# Mus musculus F12 – Coagulation factor XII

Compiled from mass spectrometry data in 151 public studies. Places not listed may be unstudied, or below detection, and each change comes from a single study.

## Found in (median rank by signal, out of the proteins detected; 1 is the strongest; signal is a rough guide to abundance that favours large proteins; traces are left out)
bronchoalveolar lavage fluid — #110 of 1100 (3 studies, 62 to 330)
afferent mesenteric lymph — #62 of 330 (1 study)
efferent mesenteric lymph — #69 of 350 (1 study)
ascites — #160 of 1500 (2 studies, 100 to 210)
blood serum — #85 of 350 (7 studies, 71 to 100)
blood plasma — #98 of 440 (19 studies, middle half 86 to 110)
synovial fluid — #230 of 2000 (1 study)
blood plasma (Mus musculus with Candida albicans) — #160 of 450 (1 study)
cerebrospinal fluid — #310 of 1500 (6 studies, 140 to 430)
epididymal white adipose tissue — #950 of 6200 (3 studies, 660 to 1400)
urine — #630 of 2000 (1 study)
subcutaneous white adipose tissue — #1400 of 6100 (3 studies, 1200 to 1500)
subcutaneous adipose tissue — #1700 of 6200 (2 studies, 1100 to 2300)
saliva — #1200 of 2700 (1 study)
gonadal adipose tissue — #1800 of 6400 (1 study)
visceral adipose tissue — #1900 of 6300 (2 studies, 1500 to 2200)
quadriceps muscle — #1600 of 4000 (1 study)
adipose tissue — #2200 of 6500 (1 study)
pancreatic ductal adenocarcinoma xenograft (Homo sapiens with Mus musculus) — #1500 of 2800 (1 study)
skin — #1500 of 2700 (3 studies, 1400 to 5800)
brown adipose tissue — #2400 of 6000 (4 studies, 2300 to 3900)
lung — #2600 of 6600 (8 studies, middle half 2100 to 3100)
right atrium — #2400 of 5500 (2 studies, 1800 to 3000)
sciatic nerve — #2700 of 6700 (4 studies, 2300 to 3700)
left atrium — #2400 of 5300 (2 studies, 2000 to 2800)
heart — #2200 of 4500 (16 studies, middle half 1900 to 2900)
heart left ventricle — #2400 of 5000 (3 studies, 2300 to 2800)
right ventricle — #2500 of 5100 (1 study)
heart infarct border zone — #1900 of 2900 (1 study)
lung tumor — #2300 of 4400 (1 study)
thoracic aorta — #3100 of 7900 (1 study)
left ventricle — #2800 of 5200 (2 studies, 2200 to 3400)
neuroblastoma tumor — #3500 of 8200 (2 studies, 3200 to 3800)
liver — #3200 of 6100 (40 studies, middle half 3000 to 3800)
ovary — #3500 of 6900 (2 studies, 3000 to 4000)
testis — #3900 of 8400 (3 studies, 3900 to 5300)
aorta — #3000 of 4800 (1 study)
skeletal muscle — #3400 of 5600 (4 studies, 2100 to 4100)
diaphragm — #3600 of 6100 (1 study)
gonadal white adipocytes — #4100 of 7600 (1 study)
kidney — #3900 of 6700 (7 studies, 2400 to 6500)
soleus muscle — #3500 of 5100 (2 studies, 3400 to 3500)
bone marrow — #4400 of 7600 (2 studies, 2800 to 5900)
spleen — #4700 of 8600 (3 studies, 2700 to 5400)
cerebral cortex — #4200 of 6800 (1 study)
intestine — #4600 of 8000 (1 study)
pancreas — #4600 of 7900 (1 study)
stomach — #5300 of 7700 (1 study)
colon — #6100 of 9400 (2 studies, 5600 to 6500)

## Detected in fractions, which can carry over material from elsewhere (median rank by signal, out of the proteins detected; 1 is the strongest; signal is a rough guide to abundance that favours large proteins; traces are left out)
blood plasma, extracellular vesicles — #44 of 1500 (1 study)
blood serum, glycoprotein enrichment — #48 of 600 (1 study)
blood serum, depleted of abundant proteins — #64 of 760 (4 studies, 34 to 80)
primary hepatocytes, culture medium — #280 of 2900 (1 study)
blood serum, HDL — #150 of 610 (1 study)
heart left ventricle, soluble fraction — #1100 of 3800 (1 study)
kidney, nuclear extract — #1900 of 7200 (1 study)
lung, nuclear extract — #2000 of 7400 (1 study)

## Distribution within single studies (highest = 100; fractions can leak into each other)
subcutaneous white adipose tissue 100, gonadal adipose tissue 71, liver 62, heart 60, down to stomach 21

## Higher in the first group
amniotic fluid of mouse fetuses | day 15 vs day 13 | 2.5× (n=3)
amniotic fluid of mouse fetuses | day 17 vs day 11 | 11× (n=3)
EpCAM+ colonic epithelial cells sorted from distal colon of C57BL/6 mice | wild-type C. rodentium-attached cells (6 dpi) vs uninfected | 1.5× (n=3)
EpCAM+ colonic epithelial cells sorted from distal colon of C57BL/6 mice | C. rodentium-attached vs non-attached cells, wild-type infection at 6 dpi | 3.5× (n=3)
EpCAM+ colonic epithelial cells sorted from distal colon of C57BL/6 mice | C. rodentium-attached vs non-attached cells, CRM12 infection at 6 dpi | 2.7× (n=3)
kidney of male mice | ischemia-reperfusion injury vs sham, both on control diet | 1.5× (n=3)
liver of mice | advanced NASH (fibrotic) vs normal | 1.8× (n=8)
cytoplasmic fraction of livers from 3-month-old C57BL/6 mice | hepatocyte-specific Atg7 knockout vs control | 2.8×
cytoplasmic fraction of livers from 3-month-old C57BL/6 mice | hepatocyte Atg7 knockout with p62 S351A vs control | 2.6×
cytoplasmic fraction of livers from 3-month-old C57BL/6 mice | hepatocyte Atg7 knockout with p62 T352A vs control | 2.4×
lung tissue of mice | bleomycin-induced fibrosis at day 28 vs healthy day 0 | 1.6× (n=4)
lung of adult C57BL/6J mice | bleomycin (21 days) vs PBS, in wild type | 2.8× (n=3)
pancreas of mice | cerulein-induced acute pancreatitis vs sham | 3.2× (n=6)
tears of adult female mice | corneal abrasion (18 h) vs basal, in Pax6+/- mutant mice | quantified only in Female mutant abraded (n=5)
ventricular septum of male C57BL/6J mice | old (20 months) vs young (3 months) | 1.5× (n=5)

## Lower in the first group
blood plasma of C57BL/6 (Black) mice | 5 days after Trypanosoma brucei brucei infection vs before infection, in control Black mice | 2.9× (n=4)
blood plasma of haptoglobin-knockout mice | 5 days after Trypanosoma brucei brucei infection vs before infection, in haptoglobin-knockout mice | 1.6× (n=4)
blood plasma of haptoglobin-knockout mice | 12 days after Trypanosoma brucei brucei infection vs before infection, in haptoglobin-knockout mice | 2× (n=3)
DTT/ACN-treated serum of adult male DBA/2 mice | malaria-associated ARDS at 9 days post-infection vs uninfected control | 3.4× (n=4)
kidney of adult male C57Bl6 mice | 30% caloric restriction vs ad libitum feeding, both with vehicle | quantified only in ad libitum (n=5)
kidney of C57BL/6J mice | 4 weeks vs 1 week of age | 1.6× (n=10)
livers of adult female mice after 24 h fasting | hepatocyte Tsc1 knockout with RagA GTP vs wild type | 1.4× (n=4)
lung of adult C57BL/6J mice | Adh5 knockout vs wild type, both bleomycin-treated | 2.2× (n=3)
primary hepatocytes isolated from liver of adult male C57BL/6NTac mice and 2D-cultured vs liver of adult male C57BL/6NTac mice | 24 h 2D culture of primary hepatocytes vs whole liver | quantified only in Liver (n=8)
right ventricle of adult mice | chronic hypoxia vs standard chow diet (normoxia) | 1.7× (n=4)
subcutaneous white adipose tissue of adult male C57BL/6 mice | high-fat diet vs control diet | 1.8× (n=6)

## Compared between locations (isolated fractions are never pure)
Mus musculus nuclear extract | kidney vs liver, ZT4 | 2× higher (n=3)
Mus musculus nuclear extract | lung vs liver, ZT7 | 1.6× higher (n=3)
heart tissue of mice | right atrium vs right ventricle | 2.1× higher (n=3)